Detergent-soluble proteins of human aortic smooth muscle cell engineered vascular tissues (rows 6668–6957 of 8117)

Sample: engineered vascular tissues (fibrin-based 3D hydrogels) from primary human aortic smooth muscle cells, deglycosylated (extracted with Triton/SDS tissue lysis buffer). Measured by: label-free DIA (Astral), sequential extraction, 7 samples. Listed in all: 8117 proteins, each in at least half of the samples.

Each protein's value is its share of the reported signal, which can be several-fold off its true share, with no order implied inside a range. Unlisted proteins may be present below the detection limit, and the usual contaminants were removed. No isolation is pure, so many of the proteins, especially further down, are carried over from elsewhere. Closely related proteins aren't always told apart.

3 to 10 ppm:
Gene	Protein name	Annotated in
ABT1	Activator of basal transcription 1	nucleus and nucleolus
ADAM12	Disintegrin and metalloproteinase domain-containing protein 12	cell membrane and secreted
ADCY3	Adenylate cyclase type 3	cell membrane and cytoplasm
AKR1B10	Aldo-keto reductase family 1 member B10	lysosome and secreted
ALAS1	5-aminolevulinate synthase, non-specific, mitochondrial	mitochondrion
AMY1B/AMY1C/AMY1A	Alpha-amylase 1B	secreted
ANAPC13	Anaphase-promoting complex subunit 13	nucleus
ANKRD44	Serine/threonine-protein phosphatase 6 regulatory ankyrin repeat subunit B	
AP4E1	AP-4 complex subunit epsilon-1	Golgi
ARID2	AT-rich interactive domain-containing protein 2	nucleus
ATP13A2	Polyamine-transporting ATPase 13A2	lysosome and late endosome membrane
B3GNT2	N-acetyllactosaminide beta-1,3-N-acetylglucosaminyltransferase 2	Golgi
B4GALT3	Beta-1,4-galactosyltransferase 3	Golgi
BBX	HMG box transcription factor BBX	nucleus
BCL9	B-cell CLL/lymphoma 9 protein	nucleus
BICD1	Protein bicaudal D homolog 1	Golgi
BTG1	Protein BTG1	
C4BPB	C4b-binding protein beta chain	secreted
C5orf24	UPF0461 protein C5orf24	
C6orf47	Uncharacterized protein C6orf47	
CBX6	Chromobox protein homolog 6	nucleus and chromosome
CCDC174	Coiled-coil domain-containing protein 174	nucleus
CCDC85B	Coiled-coil domain-containing protein 85B	nucleus and cytoplasm
CCL20	C-C motif chemokine 20	secreted
CDC42EP2	Cdc42 effector protein 2	endomembrane system and cytoplasm
CDC42EP3	Cdc42 effector protein 3	endomembrane system and cytoplasm
CDK1	Cyclin-dependent kinase 1	nucleus and cytoplasm
CDK12	Cyclin-dependent kinase 12	nucleus
CDKN2AIPNL	CDKN2AIP N-terminal-like protein	
CEP131	Centrosomal protein of 131 kDa	cytoplasm and cytoskeleton
CFHR1	Complement factor H-related protein 1	secreted
CHST2	Carbohydrate sulfotransferase 2	Golgi
CHST7	Carbohydrate sulfotransferase 7	Golgi
CLCN6	H(+)/Cl(-) exchange transporter 6	late endosome membrane
CLIP4	CAP-Gly domain-containing linker protein 4	
CLUAP1	Clusterin-associated protein 1	cell projection and cilium
CMSS1	Protein CMSS1	
CNOT4	CCR4-NOT transcription complex subunit 4	cytoplasm and nucleus
COIL	Coilin	nucleus and cajal body
COL5A3	Collagen alpha-3(V) chain	secreted and extracellular space
COQ5	2-methoxy-6-polyprenyl-1,4-benzoquinol methylase, mitochondrial	mitochondrion
CORO1A	Coronin-1A	cytoplasm and cytoskeleton
COX18	Cytochrome c oxidase assembly protein COX18, mitochondrial	mitochondrion
CPA4	Carboxypeptidase A4	secreted
CRTC1	CREB-regulated transcription coactivator 1	cytoplasm and nucleus
CTDSPL	CTD small phosphatase-like protein	nucleus
DDX28	Probable ATP-dependent RNA helicase DDX28	nucleus and mitochondrion
DDX49	Probable ATP-dependent RNA helicase DDX49	nucleus and nucleolus
DDX55	ATP-dependent RNA helicase DDX55	nucleus and nucleoplasm
DDX56	Probable ATP-dependent RNA helicase DDX56	nucleus and nucleolus
DENND2B	DENN domain-containing protein 2B	cytoplasm and cell cortex
DENND4B	DENN domain-containing protein 4B	Golgi
DENND5A	DENN domain-containing protein 5A	Golgi
DLC1	Rho GTPase-activating protein 7	cytoplasm and cell junction
DMKN	Dermokine	secreted
DNASE1L1	Deoxyribonuclease-1-like 1	endoplasmic reticulum
DPH7	Diphthine methyltransferase	
DSEL	Dermatan-sulfate epimerase-like protein	membrane
DVL1	Segment polarity protein dishevelled homolog DVL-1	cell membrane and cytoplasm
DXO	Decapping and exoribonuclease protein	nucleus
DYNC2I2	Cytoplasmic dynein 2 intermediate chain 2	cytoplasm and cytoskeleton
DYNC2LI1	Cytoplasmic dynein 2 light intermediate chain 1	Golgi and cytoplasm
EFCAB5	EF-hand calcium-binding domain-containing protein 5	
EFNB1	Ephrin-B1	cell membrane and membrane raft
EFS	Embryonal Fyn-associated substrate	
EHMT2	Histone-lysine N-methyltransferase EHMT2	nucleus and chromosome
ERAL1	GTPase Era, mitochondrial	mitochondrion
ESM1	Endothelial cell-specific molecule 1	secreted
ETS1	Protein C-ets-1	nucleus and cytoplasm
EYA3	Protein phosphatase EYA3	cytoplasm and nucleus
FAM117B	Protein FAM117B	
FAM185A	Protein FAM185A	
FAM89B	Leucine repeat adapter protein 25	cytoplasm and cell projection
FBH1	F-box DNA helicase 1	nucleus and chromosome
FBXL15	F-box/LRR-repeat protein 15	cytoplasm
FBXL19	F-box/LRR-repeat protein 19	cytoplasm and nucleus
FBXO45	F-box/SPRY domain-containing protein 1	secreted and postsynaptic cell membrane
FBXO9	F-box only protein 9	cytoplasm
FKBPL	FK506-binding protein-like	
FLRT2	Leucine-rich repeat transmembrane protein FLRT2	cell membrane and endoplasmic reticulum
FRY	Protein furry homolog	cytoplasm and cytoskeleton
FSAF1	40S small subunit processome assembly factor 1	chromosome and nucleus
FUNDC1	FUN14 domain-containing protein 1	mitochondrion
FZD8	Frizzled-8	membrane and Golgi
GAB1	GRB2-associated-binding protein 1	
GAS2L1	GAS2-like protein 1	cytoplasm and cytoskeleton
GATA6	Transcription factor GATA-6	nucleus
GEMIN2	Gem-associated protein 2	nucleus and gem
GLCCI1	Glucocorticoid-induced transcript 1 protein	
GLI2	Zinc finger protein GLI2	nucleus and cytoplasm
GPX3	Glutathione peroxidase 3	secreted
GSDMA	Gasdermin-A	cytoplasm and perinuclear region
GSTCD	Glutathione S-transferase C-terminal domain-containing protein	cytoplasm
GSTM5	Glutathione S-transferase Mu 5	cytoplasm
GTF3C1	General transcription factor 3C polypeptide 1	nucleus
GXYLT2	Glucoside xylosyltransferase 2	membrane
HACD4	Very-long-chain (3R)-3-hydroxyacyl-CoA dehydratase 4	endoplasmic reticulum
HDAC5	Histone deacetylase 5	nucleus and cytoplasm
HELZ	Probable helicase with zinc finger domain	nucleus
ICAM2	Intercellular adhesion molecule 2	membrane and cell projection
ICAM5	Intercellular adhesion molecule 5	membrane
IFT172	Intraflagellar transport protein 172 homolog	cell projection and cilium
IFT46	Intraflagellar transport protein 46 homolog	cytoplasm and cytoskeleton
IL17D	Interleukin-17D	secreted
INO80C	INO80 complex subunit C	nucleus
INO80E	INO80 complex subunit E	nucleus
IQSEC2	IQ motif and SEC7 domain-containing protein 2	cytoplasm
IRAK3	Interleukin-1 receptor-associated kinase 3	cytoplasm and nucleus
IREB2	Iron-responsive element-binding protein 2	cytoplasm
IRF2	Interferon regulatory factor 2	nucleus
ITGB1BP1	Integrin beta-1-binding protein 1	nucleus and cytoplasm
JAK2	Tyrosine-protein kinase JAK2	endomembrane system and cytoplasm
KATNA1	Katanin p60 ATPase-containing subunit A1	cytoplasm and midbody
KBTBD6	Kelch repeat and BTB domain-containing protein 6	cytoplasm and nucleus
KDM8	Bifunctional peptidase and arginyl-hydroxylase JMJD5	nucleus and chromosome
KIF11	Kinesin-like protein KIF11	cytoplasm and cytoskeleton
KIFC3	Kinesin-like protein KIFC3	cell junction and adherens junction
KIN	DNA/RNA-binding protein KIN17	nucleus and cytoplasm
KNOP1	Lysine-rich nucleolar protein 1	nucleus and nucleolus
L3MBTL3	Lethal(3)malignant brain tumor-like protein 3	nucleus
LGR4	Leucine-rich repeat-containing G-protein coupled receptor 4	cell membrane
LIMD2	LIM domain-containing protein 2	cytoplasm and nucleus
LIN7B	Protein lin-7 homolog B	cell membrane and basolateral cell membrane
LRRC1	Leucine-rich repeat-containing protein 1	cytoplasm and membrane
LRRC14	Leucine-rich repeat-containing protein 14	cytoplasm
LYNX1	Ly-6/neurotoxin-like protein 1	cell membrane and cell projection
LZTS2	Leucine zipper putative tumor suppressor 2	cytoplasm and cytoskeleton
MAOB	Amine oxidase [flavin-containing] B	mitochondrion
MAP3K6	Mitogen-activated protein kinase kinase kinase 6	
MARK4	MAP/microtubule affinity-regulating kinase 4	cytoplasm and cytoskeleton
MAST2	Microtubule-associated serine/threonine-protein kinase 2	cytoplasm and cytoskeleton
MBD1	Methyl-CpG-binding domain protein 1	nucleus and chromosome
MBOAT2	Membrane-bound glycerophospholipid O-acyltransferase 2	endoplasmic reticulum
MED12	Mediator of RNA polymerase II transcription subunit 12	nucleus
MED14	Mediator of RNA polymerase II transcription subunit 14	nucleus
MED25	Mediator of RNA polymerase II transcription subunit 25	nucleus
METTL5	rRNA N(6)-adenosine-methyltransferase METTL5	nucleus and presynapse
MGME1	Mitochondrial genome maintenance exonuclease 1	mitochondrion
MINDY2	Ubiquitin carboxyl-terminal hydrolase MINDY-2	
MKRN1	E3 ubiquitin-protein ligase makorin-1	
MMP19	Matrix metalloproteinase-19	secreted and extracellular space
MNAT1	CDK-activating kinase assembly factor MAT1	nucleus
MNT	Max-binding protein MNT	nucleus
MORC2	ATPase MORC2	nucleus and cytoplasm
MRPL18	Large ribosomal subunit protein uL18m	mitochondrion
MTSS2	Protein MTSS 2	cytoplasm and cell projection
MXRA5	Matrix-remodeling-associated protein 5	secreted
MYO9A	Unconventional myosin-IXa	membrane and cytoplasm
N4BP1	NEDD4-binding protein 1	cytoplasm and cytosol
NACC2	Nucleus accumbens-associated protein 2	nucleus
NAV3	Neuron navigator 3	nucleus
NBEA	Neurobeachin	cytoplasm and membrane
NCAPD2	Condensin complex subunit 1	nucleus and cytoplasm
NCAPG	Condensin complex subunit 3	nucleus and cytoplasm
NCOA2	Nuclear receptor coactivator 2	nucleus
NFX1	Transcriptional repressor NF-X1	nucleus
NIPSNAP3B	Protein NipSnap homolog 3B	
NOP53	Ribosome biogenesis protein NOP53	nucleus and nucleolus
NPRL3	GATOR1 complex protein NPRL3	lysosome
NSMCE4A	Non-structural maintenance of chromosomes element 4 homolog A	nucleus and chromosome
NTAQ1	Protein N-terminal glutamine amidohydrolase	cytoplasm and cytosol
NTHL1	Endonuclease III-like protein 1	nucleus and mitochondrion
NUDT6	Nucleoside diphosphate-linked moiety X motif 6	cytoplasm and nucleus
ORC3	Origin recognition complex subunit 3	nucleus and chromosome
OSBPL10	Oxysterol-binding protein-related protein 10	cytoplasm and cytoskeleton
PCDH10	Protocadherin-10	cell membrane
PCDHGA11	Protocadherin gamma-A11	cell membrane
PCDHGB3	Protocadherin gamma-B3	cell membrane
PDZRN3	E3 ubiquitin-protein ligase PDZRN3	synapse and cytoplasm
PEX3	Peroxisomal biogenesis factor 3	peroxisome
PGAP4	GPI-N-acetylgalactosamine transferase PGAP4	Golgi
PHF1	PHD finger protein 1	nucleus and cytoplasm
PHYHD1	Phytanoyl-CoA dioxygenase domain-containing protein 1	
PIGQ	Phosphatidylinositol N-acetylglucosaminyltransferase subunit Q	membrane
PIGR	Polymeric immunoglobulin receptor	cell membrane and secreted
PIGX	GPI alpha-1,4-mannosyltransferase I, stabilizing subunit	endoplasmic reticulum
PIK3CD	Phosphatidylinositol 4,5-bisphosphate 3-kinase catalytic subunit delta isoform	cytoplasm
PIK3IP1	Phosphoinositide-3-kinase-interacting protein 1	cell membrane
PLEKHA4	Pleckstrin homology domain-containing family A member 4	cytoplasm and membrane
PLEKHA8	Pleckstrin homology domain-containing family A member 8	cytoplasm and Golgi
PNMA1	Paraneoplastic antigen Ma1	nucleus and nucleolus
PNPLA4	Patatin-like phospholipase domain-containing protein 4	mitochondrion
POGK	Pogo transposable element with KRAB domain	nucleus
POLR1A	DNA-directed RNA polymerase I subunit RPA1	nucleus and nucleolus
PPM1L	Protein phosphatase 1L	membrane
PPP1R3D	Protein phosphatase 1 regulatory subunit 3D	
PPP2R3A	Serine/threonine-protein phosphatase 2A regulatory subunit B'' subunit alpha	
PRKCE	Protein kinase C epsilon type	cytoplasm and cytoskeleton
PRMT6	Protein arginine N-methyltransferase 6	nucleus
PUS3	tRNA pseudouridine(38/39) synthase	nucleus
PUSL1	tRNA pseudouridine synthase-like 1	
QPCT	Glutaminyl-peptide cyclotransferase	secreted
R3HDM1	R3H domain-containing protein 1	
R3HDM4	R3H domain-containing protein 4	nucleus
RALGAPA2	Ral GTPase-activating protein subunit alpha-2	cytoplasm
RAPGEF6	Rap guanine nucleotide exchange factor 6	cytoplasm and cell membrane
RASSF1	Ras association domain-containing protein 1	cytoplasm and cytoskeleton
RC3H1	Roquin-1	cytoplasm and p-body
RENBP	N-acylglucosamine 2-epimerase	
RFXANK	DNA-binding protein RFXANK	cytoplasm and nucleus
RGPD5	RANBP2-like and GRIP domain-containing protein 5/6	cytoplasm
RHOQ	Rho-related GTP-binding protein RhoQ	cytoplasm and cell membrane
RIOK1	Serine/threonine-protein kinase RIO1	cytoplasm and cytosol
RNF41	E3 ubiquitin-protein ligase NRDP1	
RNPEPL1	Aminopeptidase RNPEPL1	
RRM2	Ribonucleoside-diphosphate reductase subunit M2	cytoplasm and nucleus
RRP36	Ribosomal RNA processing protein 36 homolog	nucleus and nucleolus
S100A14	Protein S100-A14	cytoplasm
SCAF8	SR-related and CTD-associated factor 8	nucleus
SCIN	Scinderin	cytoplasm and cytoskeleton
SDHAF2	Succinate dehydrogenase assembly factor 2, mitochondrial	mitochondrion
SEC11C	Signal peptidase complex catalytic subunit SEC11C	endoplasmic reticulum
SEC14L1	SEC14-like protein 1	cytoplasm and Golgi
SEC16B	Protein transport protein Sec16B	endoplasmic reticulum and Golgi
SECISBP2	Selenocysteine insertion sequence-binding protein 2	nucleus and mitochondrion
SEMA3F	Semaphorin-3F	secreted
SENP3	Sentrin-specific protease 3	nucleus and nucleolus
SERPINA12	Serpin A12	secreted
SESN3	Sestrin-3	cytoplasm
SFSWAP	Splicing factor, suppressor of white-apricot homolog	nucleus
SFXN5	Sideroflexin-5	mitochondrion
SGIP1	SH3-containing GRB2-like protein 3-interacting protein 1	membrane and clathrin-coated pit
SH2B3	SH2B adapter protein 3	
SH2D5	SH2 domain-containing protein 5	postsynaptic density
SH3BGR	SH3 domain-binding glutamic acid-rich protein	
SH3BP5L	SH3 domain-binding protein 5-like	
SLC12A7	Solute carrier family 12 member 7	cell membrane
SLC22A3	Solute carrier family 22 member 3	cell membrane and apical cell membrane
SLC30A6	Zinc transporter 6	Golgi
SLC4A4	Electrogenic sodium bicarbonate cotransporter 1	basolateral cell membrane and cell membrane
SLC6A6	Sodium- and chloride-dependent taurine transporter	cell membrane
SLC9A9	Sodium/hydrogen exchanger 9	late endosome membrane and early endosome membrane
SMARCA2	SWI/SNF-related matrix-associated actin-dependent regulator of chromatin subfamily A member 2	nucleus
SMCR8	Guanine nucleotide exchange protein SMCR8	cytoplasm and nucleus
SMG5	Nonsense-mediated mRNA decay factor SMG5	cytoplasm and nucleus
SMOC1	SPARC-related modular calcium-binding protein 1	secreted and extracellular space
SORT1	Sortilin	Golgi and endosome membrane
SP3	Transcription factor Sp3	nucleus and pml body
SPC24	Kinetochore protein Spc24	nucleus and chromosome
SPEN	Msx2-interacting protein	nucleus
SPINDOC	Spindlin interactor and repressor of chromatin-binding protein	nucleus and chromosome
SRF	Serum response factor	nucleus
STARD4	StAR-related lipid transfer protein 4	
SUGP2	SURP and G-patch domain-containing protein 2	nucleus
SULT1A1	Sulfotransferase 1A1	cytoplasm
SYTL4	Synaptotagmin-like protein 4	membrane and cell membrane
TAF6	Transcription initiation factor TFIID subunit 6	nucleus
TCF7/TCF7L1/TCF7L2/…	Transcription factor 7	nucleus
TDRD3	Tudor domain-containing protein 3	cytoplasm and nucleus
TDRP	Testis development-related protein	nucleus and cytoplasm
TEFM	Transcription elongation factor, mitochondrial	mitochondrion
TEPSIN	AP-4 complex accessory subunit Tepsin	Golgi and cytoplasmic vesicle
TMEM106A	Transmembrane protein 106A	cell membrane
TMEM39A	Transmembrane protein 39A	endoplasmic reticulum
TMEM62	Transmembrane protein 62	membrane
TMTC1	Protein O-mannosyl-transferase TMTC1	membrane and endoplasmic reticulum
TNIP1	TNFAIP3-interacting protein 1	cytoplasm and nucleus
TNK2	Activated CDC42 kinase 1	cell membrane and nucleus
TOP2A	DNA topoisomerase 2-alpha	cytoplasm and nucleus
TRIM46	Tripartite motif-containing protein 46	cell projection and axon
TRMT61B	tRNA (adenine(58)-N(1))-methyltransferase, mitochondrial	mitochondrion
TRPC4AP	Short transient receptor potential channel 4-associated protein	cytoplasm and perinuclear region
TTC39B	Tetratricopeptide repeat protein 39B	
TTI2	TELO2-interacting protein 2	
UBL3	Ubiquitin-like protein 3	cell membrane
USP22	Ubiquitin carboxyl-terminal hydrolase 22	nucleus and cytoplasm
USP30	Ubiquitin carboxyl-terminal hydrolase 30	mitochondrion
USP34	Ubiquitin carboxyl-terminal hydrolase 34	
UTP20	Small subunit processome component 20 homolog	nucleus and nucleolus
UTP23	rRNA-processing protein UTP23 homolog	nucleus and nucleolus
VIPR1	Vasoactive intestinal polypeptide receptor 1	cell membrane
VPS13B	Intermembrane lipid transfer protein VPS13B	recycling endosome membrane and cytoplasmic vesicle
VPS54	Vacuolar protein sorting-associated protein 54	Golgi and membrane
VPS9D1	VPS9 domain-containing protein 1	
VSIG10	V-set and immunoglobulin domain-containing protein 10	membrane
VSIR	V-type immunoglobulin domain-containing suppressor of T-cell activation	cell membrane
VWA1	von Willebrand factor A domain-containing protein 1	secreted and extracellular space
WDR74	WD repeat-containing protein 74	nucleus and nucleolus
WIZ	Protein Wiz	nucleus
YEATS4	YEATS domain-containing protein 4	nucleus
ZCCHC17	Zinc finger CCHC domain-containing protein 17	nucleus and nucleolus
ZCCHC9	Zinc finger CCHC domain-containing protein 9	nucleus and nucleolus
ZFAND3	AN1-type zinc finger protein 3	
ZFYVE9	Zinc finger FYVE domain-containing protein 9	cytoplasm and early endosome membrane
ZGPAT	Zinc finger CCCH-type with G patch domain-containing protein	nucleus
ZMAT3	Zinc finger matrin-type protein 3	nucleus and nucleolus
ZNF143	Zinc finger protein 143	nucleus
ZNF358	Zinc finger protein 358	nucleus
ZNF593	Zinc finger protein 593	nucleus and nucleolus
ZNF768	Zinc finger protein 768	nucleus and chromosome